Mus musculus Cfb Complement factor B

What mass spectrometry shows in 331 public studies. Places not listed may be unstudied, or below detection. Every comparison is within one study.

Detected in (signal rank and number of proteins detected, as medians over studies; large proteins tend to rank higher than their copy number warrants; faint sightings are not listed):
synovial fluid [#30 of 2000 (1 study)]
ascites [#50 of 1500 (2 studies, 48 to 53)]
amniotic fluid [#34 of 530 (1 study)]
urine [#39 of 580 (7 studies, 12 to 100)]
bronchoalveolar lavage fluid [#50 of 690 (4 studies, 36 to 100)]
blood serum [#39 of 350 (7 studies, 17 to 61)]
blood plasma [#52 of 440 (17 studies, middle half 41 to 60)]
blood plasma (Mus musculus with Candida albicans) [#55 of 450 (1 study)]
cerebrospinal fluid [#92 of 900 (8 studies, middle half 67 to 110)]
peritoneal fluid [#44 of 160 (1 study)]
epididymal white adipose tissue [#380 of 4600 (4 studies, 230 to 620)]
feces (microbial community with Mus musculus) [#180 of 750 (1 study)]
mammary xenograft tumor (Homo sapiens with Mus musculus) [#620 of 8100 (1 study)]
calvaria [#470 of 4600 (1 study)]
brain interstitial fluid [#160 of 510 (1 study)]
abscess interface (Mus musculus with Staphylococcus aureus) [#350 of 2200 (1 study)]
subcutaneous white adipose tissue [#580 of 6100 (3 studies, 570 to 620)]
subcutaneous adipose tissue [#600 of 6200 (2 studies, 440 to 770)]
gonadal adipose tissue [#640 of 6400 (1 study)]
visceral adipose tissue [#650 of 6300 (2 studies, 640 to 660)]
oral lavage [#130 of 200 (1 study)]
gonadal white adipose tissue [#310 of 1000 (1 study)]
diaphragm [#790 of 6100 (1 study)]
peripheral nerve [#580 of 2900 (1 study)]
tendon [#590 of 3000 (2 studies, 160 to 1000)]
saliva [#610 of 2700 (1 study)]
sciatic nerve [#870 of 5500 (6 studies, 380 to 1300)]
cecal submucosal edema [#540 of 2100 (1 study)]
tenocytes [#950 of 6200 (1 study)]
seminal vesicle [#300 of 560 (1 study)]
lung [#980 of 6000 (16 studies, middle half 640 to 1900)]
kidney abscess (Mus musculus with Staphylococcus aureus) [#610 of 2100 (1 study)]
heart left ventricle [#890 of 4200 (3 studies, 700 to 1000)]
embryo head [#1200 of 7400 (1 study)]
adipose tissue [#1200 of 6500 (1 study)]
aortic arch [#630 of 1700 (1 study)]
kidney cortex [#700 of 1800 (1 study)]
kidney (Mus musculus with Mouse kidney parvovirus) [#770 of 2100 (1 study)]
paw skin [#1500 of 6900 (2 studies, 1200 to 1800)]
aorta [#1100 of 4000 (4 studies, 530 to 2000)]
heart infarct border zone [#980 of 2900 (1 study)]
cornea [#610 of 1100 (1 study)]
heart [#1100 of 3700 (27 studies, middle half 720 to 1500)]
ovary [#1600 of 6900 (2 studies, 1300 to 1800)]
bone marrow [#1500 of 6200 (1 study)]
spleen [#1700 of 7400 (8 studies, middle half 1400 to 2400)]
liver [#1500 of 4900 (67 studies, middle half 1100 to 2000)]
cardiomyocytes [#1500 of 5500 (1 study)]
brown adipose tissue [#1400 of 4500 (8 studies, middle half 1100 to 1800)]
back skin [#1300 of 3600 (1 study)]
gastrocnemius muscle [#1400 of 4100 (3 studies, 1200 to 1600)]
kidney [#1600 of 5100 (21 studies, middle half 1200 to 2000)]
skeletal muscle [#1400 of 3700 (10 studies, middle half 1000 to 1800)]
lung tumor [#1600 of 5000 (2 studies, 720 to 2600)]
left ventricle [#1600 of 4600 (3 studies, 600 to 2100)]
submandibular gland [#1500 of 3900 (1 study)]
testis [#1800 of 5500 (6 studies, 1300 to 2700)]
flexor digitorum brevis muscle [#1000 of 1700 (1 study)]
forearm bone [#2000 of 6400 (1 study)]
sublingual gland [#1500 of 3900 (1 study)]
colon epithelial cells [#2100 of 7300 (2 studies, 1400 to 2800)]
pelvis [#2000 of 6100 (1 study)]
large intestine [#2300 of 7300 (1 study)]
gonadal white adipocytes [#2400 of 7600 (1 study)]
intestinal crypts [#1700 of 4100 (1 study)]
skin [#2000 of 5400 (2 studies, 920 to 3100)]
femur [#1700 of 3700 (2 studies, 93 to 3200)]
stomach [#2400 of 7700 (3 studies, 1900 to 3500)]
colon epithelium (Mus musculus with Citrobacter rodentium) [#2200 of 6300 (1 study)]
extensor digitorum longus muscle [#1600 of 3400 (2 studies, 1100 to 2100)]
pancreas [#2400 of 7400 (2 studies)]
small intestine [#2200 of 6000 (2 studies, 1700 to 2700)]
soleus muscle [#1700 of 3500 (6 studies, 1100 to 2200)]
forepaw [#1700 of 3500 (1 study)]
spinal cord macrophages [#2700 of 8400 (1 study)]
cecal contents (microbial community with Mus musculus) [#1300 of 1800 (1 study)]
rectus femoris muscle [#1500 of 2700 (1 study)]
intestine [#2300 of 6000 (4 studies, 1200 to 4600)]
jejunum [#2700 of 7600 (2 studies, 1900 to 3500)]
peritoneal macrophages [#2600 of 6800 (1 study)]
dorsal root ganglion [#3000 of 8800 (2 studies, 2800 to 3100)]
glomerulus [#2500 of 6100 (3 studies, 1400 to 3300)]
ileum [#2500 of 6100 (1 study)]
primary neurons [#3100 of 9200 (1 study)]
primary myoblasts [#2500 of 6000 (1 study)]
muscle satellite cells [#1700 of 2700 (1 study)]
colon (Mus musculus with Citrobacter rodentium) [#2300 of 4700 (1 study)]
kidney tubules [#2700 of 6100 (2 studies, 2300 to 3100)]
muscle-tendon junction [#2000 of 3400 (1 study)]
tibialis anterior muscle [#1900 of 2800 (1 study)]
proximal colon [#2700 of 5900 (1 study)]
distal colon [#2800 of 6000 (1 study)]
quadriceps muscle [#2100 of 3100 (1 study)]
alveolar macrophages [#2400 of 4000 (1 study)]
cecum [#2500 of 4200 (1 study)]
cerebellum [#2800 of 5100 (2 studies, 1600 to 4000)]
peritoneal exudate cells [#2800 of 4700 (1 study)]
primary hepatocytes [#2900 of 4900 (2 studies, 2400 to 3300)]
brain [#3500 of 6600 (9 studies, middle half 2700 to 5100)]
peritoneal mast cells [#2900 of 4700 (1 study)]
colon [#2700 of 3900 (7 studies, 830 to 3100)]
Paneth cells (Mus musculus with Salmonella enterica) [#2900 of 4600 (1 study)]
Paneth cells [#2900 of 4600 (1 study)]
neocortex [#3200 of 5100 (1 study)]
cardiac outflow tract [#3600 of 6200 (1 study)]
hippocampal graft (Homo sapiens with Mus musculus) [#3900 of 7600 (1 study)]
hypothalamus [#3700 of 6700 (2 studies, 3200 to 4200)]
γδT17 cells [#3700 of 6100 (1 study)]
spinal cord [#3500 of 5400 (2 studies, 2300 to 4600)]
CD8+ T cells [#4000 of 7000 (2 studies, 3500 to 4500)]
bloodstream-form parasites (Trypanosoma brucei brucei with Mus musculus) [#3600 of 5300 (1 study)]
thymus [#4600 of 7900 (2 studies, 3900 to 5400)]
intestinal epithelial cells [#4500 of 7300 (1 study)]
hippocampus [#4500 of 6700 (2 studies, 4400 to 4700)]
thalamus [#5400 of 8800 (1 study)]

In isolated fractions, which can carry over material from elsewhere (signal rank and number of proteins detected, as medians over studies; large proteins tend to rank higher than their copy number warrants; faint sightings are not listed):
8661 pancreatic cancer cells, culture medium [#16 of 2600 (1 study)]
reprogrammed hepatocytes, culture medium [#13 of 1700 (1 study)]
pancreatic cancer cells, culture medium [#24 of 2800 (1 study)]
bone marrow-derived macrophages, extracellular vesicles [#17 of 830 (1 study)]
primary hepatocytes, culture medium [#45 of 2900 (1 study)]
blood serum, HDL [#23 of 610 (1 study)]
pancreatic cancer cell lines, culture medium [#30 of 650 (1 study)]
AML12 cells, extracellular vesicles [#20 of 240 (1 study)]
blood serum, depleted of abundant proteins [#42 of 740 (5 studies, 11 to 92)]
spleen macrophages, culture medium [#29 of 280 (1 study)]
cerebrospinal fluid, depleted of abundant proteins [#32 of 220 (1 study)]
blood serum, VLDL [#71 of 960 (1 study)]
keratinocytes, culture medium [#42 of 330 (1 study)]
blood serum, glycoprotein enrichment [#63 of 600 (1 study)]
heart left ventricle, soluble fraction [#290 of 3800 (1 study)]
blood plasma, extracellular vesicles [#250 of 1200 (2 studies, 120 to 380)]
liver, extracellular matrix [#440 of 2800 (1 study)]
lung, soluble fraction [#380 of 1900 (1 study)]
hepatocytes, culture medium [#400 of 1400 (1 study)]
lung, insoluble fraction [#480 of 2000 (1 study)]
liver, post-nuclear supernatant [#740 of 3800 (1 study)]
brain endothelial cells, culture medium [#570 of 2000 (1 study)]
gonadal white adipocytes, culture medium [#1100 of 6900 (1 study)]
heart, membranes [#1000 of 4900 (1 study)]
gastrocnemius muscle, soluble fraction [#1100 of 4300 (1 study)]
liver, cytoplasm [#1800 of 6600 (1 study)]

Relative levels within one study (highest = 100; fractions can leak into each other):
liver 100, kidney 84, brain 30
subcutaneous white adipose tissue 100, gonadal adipose tissue 77, heart 56, lung 49, down to brain 11
sciatic nerve 100, paw skin 45, dorsal root ganglion 23, dorsal spinal cord 4
fractions of 4T1 cells: small extracellular vesicles 100, motile vesicles 16, 2800 g pellet 6, large extracellular vesicles 4

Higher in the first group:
amniotic fluid of mouse fetuses; day 17 vs day 11: 2.3× (n=3)
aorta of Ldlr-deficient mice; high-fat diet vs regular chow diet, 3 months: 2× (n=4)
aorta of Ldlr-deficient mice; high-fat diet vs regular chow diet, 6 months: 1.9× (n=4)
primary B cells from mouse lymph nodes; MYCi361 vs untreated, both activated: 1.8× (n=3)
primary B cells from mouse lymph nodes; activated vs naive: 2.5× (n=3)
B cells purified from lymph nodes of adult C57BL/6 mice; anti-CD40 (40 h) vs naive: 6.9× (n=3)
blood plasma of C57BL/6J wild-type mice; Candida albicans infection vs naive, in wild-type mice: 2.4× (n=6)
blood plasma of 8-week-old C57BL/6J wild-type mice; yeast infection (72 h) vs naive, in wild-type mice: 2.4× (n=6)
serum of adult male DBA/2 mice; malaria-associated ARDS at 7 days post-infection vs uninfected control: 1.6× (n=4)
TCA/acetone-precipitated serum of adult male DBA/2 mice; malaria-associated ARDS at 7 days post-infection vs uninfected control: 1.6× (n=4)
membrane fraction of bone marrow cells from INR leukemic mice co-cultured with bone marrow endothelial cells; Compound 27 Elovl1 inhibitor (7 days) vs vehicle: 3.1× (n=3)
conditioned medium (secretome) of cultured c-Rel knockout mouse bone marrow-derived macrophages; M1 polarisation vs M0, c-Rel knockout macrophages: quantified only in KO M1 (n=4)
bronchoalveolar lavage fluid of mice; LPS (48 h) vs unchallenged, wild type mice: 2.4×
bronchoalveolar lavage fluid of mice; LPS (48 h) vs unchallenged, mannose receptor knockout mice: 3×
colon of adult C57BL/6 mice; DSS-induced colitis vs healthy control: 1.6× (n=2)
decellularized extracellular matrix of colon from mice; DSS colitis day 10 vs healthy: 2× (n=5)
EpCAM+ colonic epithelial cells sorted from distal colon of C57BL/6 mice; wild-type C. rodentium-attached cells (6 dpi) vs uninfected: 2× (n=3)
EpCAM+ colonic epithelial cells sorted from distal colon of C57BL/6 mice; CRM12 C. rodentium-attached cells (6 dpi) vs uninfected: 1.6× (n=3)
EpCAM+ colonic epithelial cells sorted from distal colon of C57BL/6 mice; C. rodentium-attached vs non-attached cells, wild-type infection at 6 dpi: 1.4× (n=3)
mouse cytotoxic T lymphocytes (CD8+ effector T cells) expanded in culture; anti-CD3 restimulation (4.5 h) vs IL-2 maintained unstimulated, both untreated: 1.5× (n=4)
distal colon of mice; treated vs untreated: 2.3× (n=8)
femoral diaphysis of C57BL/6J mice flown on the International Space Station; microgravity vs artificial 1 g, both during spaceflight: 2.5× (n=5)
immortalized adult-derived mouse microglial (IMG) cells; LPS (24 h) vs untreated, in wild type cells: 3.2× (n=3)
mini-gut organoids grown from mouse Lgr5+ intestinal stem cells in Matrigel; differentiated enterocyte-like state (Wnt inhibition with IWP-2) vs crypt-like state (Wnt stimulation with CHIR99021): 16× (n=3)
mini-gut organoids grown in Matrigel from mouse Lgr5+ intestinal stem cells; differentiated (Wnt inhibition, IWP-2) vs crypt-like (Wnt stimulation, CHIR99021): 14× (n=3)
small intestinal organoids from VillinCreER T2 Cdk8 flox/flox Cdk19 knockout mice; 4-OHT-induced Cdk8 deletion (Cdk8/19 knockout) vs ethanol vehicle: 2.2× (n=3)
J774.2 mouse macrophage cells; Mycobacterium tuberculosis infection (MOI 5, 24 h) vs uninfected: 2.4× (n=3)
kidney of adult mice; unilateral ureteral obstruction vs sham operation: 5.7× (n=5)
kidney of adult male C57BL/6 mice; sepsis-associated acute kidney injury vs sepsis without kidney injury, both 24 h after LPS: 1.6× (n=6)
kidney of male mice; ischemia-reperfusion injury vs sham, both on methionine-deprived diet: 1.9× (n=3)
mitochondria isolated from liver of adult C3H/HeJ mice; DEN-induced tumor vs saline-treated liver: 2.8× (n=8)
mitochondria isolated from liver of adult C3H/HeJ mice; DEN-induced tumor vs nontumor tissue of DEN-treated mice: 3.2× (n=9)
liver of LAP-tTA/tetO-MYC mice; MYC-driven hepatocellular carcinoma (MYC on) vs normal liver (MYC off): 1.7× (n=9)
liver of mice; HPRT1 DsiRNA lipid nanoparticles vs no lipid nanoparticles, wild type: 2.2× (n=3)
liver of mice; advanced NASH (fibrotic) vs normal: 2.4× (n=8)
liver of Ldlr-deficient mice; high-fat diet vs regular chow diet, 6 months: 2.5× (n=6)
cytoplasmic fraction of livers from 3-month-old C57BL/6 mice; hepatocyte Atg7 knockout with p62 S351A vs control: 1.6×
cytoplasmic fraction of livers from 3-month-old C57BL/6 mice; hepatocyte-specific Atg7 knockout vs control: 1.8×
liver of adult male CD2F1 mice; C26 tumour-bearing cachexia vs PBS control, both vehicle-treated: 1.6× (n=4)
liver of mice; high-fat diet vs normal chow diet: 1.5× (n=8)
lungs of 22-week-old C57BL/6J mice; H5N1 NS1 mutant (4 d) vs mock: 5.2× (n=3)
lungs of 22-week-old C57BL/6J mice; H5N1 NS1 mutant (7 d) vs mock: 3.8× (n=3)
lung of adult male C57BL/6 mice; LPS vs saline control: 3.9× (n=3)
lung of adult male C57BL/6 mice; LPS plus insulin vs saline control: 3.7× (n=3)
lung tissue of mice; bleomycin vs saline, in Vcan heterozygous mice: 5.1× (n=3)
lung of adult C57BL/6J mice; bleomycin (21 days) vs PBS, in wild type: 2× (n=3)
extracellular vesicles from mouse macrophage cultures; Ba-EVs (periodontitis model) vs control EVs: 4.7× (n=3)
pancreas of mice; cerulein-induced acute pancreatitis vs sham: 2.9× (n=6)
proximal colon of mice; treated vs untreated: 2.6× (n=8)
right ventricle of mice; Pkp2 conditional knockout vs control: 1.6× (n=5)
back skin of adult mice; imiquimod with vehicle gel vs vehicle gel only: 1.7× (n=6)
spleen of C57BL/6J mice; 4 weeks vs 1 week of age: 1.7× (n=10)
superior mesenteric artery of 14-week-old mice; smooth muscle-specific LRP1 knockout vs wild type: 2.5× (n=4)
tears of adult female mice; corneal abrasion (18 h) vs basal, in Pax6+/- mutant mice: 10× (n=5)
tears of adult male mice; corneal abrasion (18 h) vs basal, in Pax6+/+ mice: quantified only in Male WT abraded (n=5)
testis of six-week-old male C57 mice; NHWD870 (4 mg/kg, 3 weeks) vs untreated: 1.5× (n=3)
24 h urine collections from adult LRP2(fl/fl);apoE-Cre mice; proximal tubule megalin deletion vs Cre-negative control, before cardiac arrest and CPR: 17× (n=2)

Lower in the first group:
epididymal visceral white adipose tissue of mice; 4 weeks high-fat diet then 4 weeks chow vs 8 weeks regular chow: 1.9× (n=5)
conditioned medium (secretome) of cultured wild-type mouse hepatocytes; TGFB1 vs untreated, in wild-type hepatocytes: 6× (n=4)
conditioned medium (secretome) of cultured c-Rel knockout mouse hepatocytes; TGFB1 vs untreated, in c-Rel knockout hepatocytes: 4.4× (n=4)
liver of male C57BL/6 mice; NPLC0393 vs no NPLC0393, both with CCl4: 1.4× (n=3)
liver of C57BL/6J mice; 4 weeks vs 1 week of age: 1.6× (n=10)
liver of mice; liver-specific Lonp1 knockout vs wild type: 2.8× (n=3)
lung of adult C57BL/6J mice; Adh5 knockout vs wild type, both bleomycin-treated: 1.8× (n=3)
conditioned medium of cultured pancreatic cancer cells derived from KPCP mouse tumors; BB94 vs DMSO: 2.3× (n=3)
back skin of adult mice; zileuton vs vehicle gel, both with imiquimod: 1.7× (n=6)
back skin of adult mice; cligosiban vs vehicle gel, both with imiquimod: 1.6× (n=6)
subcutaneous white adipose tissue of male C57BL/6J mice; cold (5 °C) vs thermoneutral (30 °C), 3 weeks: 1.7× (n=5)

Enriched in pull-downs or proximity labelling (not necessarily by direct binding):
lysosome immunoprecipitates from liver of adult mice; LysoTag (L+) lysosome IP vs control (L-) IP: 63× (n=3)

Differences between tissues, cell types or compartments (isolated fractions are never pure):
extracellular vesicles from mouse 4T1 breast cancer cells; MoVes vs small EVs: 4.7× lower (n=3)
Mus musculus; dorsal spinal cord vs dorsal root ganglia: 5.2× lower (n=6)
Mus musculus; kidney vs brain: 2.8× higher (n=2)
Mus musculus; liver vs brain: 3.3× higher (n=2)
Mus musculus nuclear extract; lung vs liver, ZT7: 1.7× higher (n=3)
soleus muscle of mice, dissected into parts; tendon vs central muscle: 3× higher (n=4)
soleus muscle of mice, dissected into parts; tendon vs muscle-tendon junction: 2.9× higher (n=4)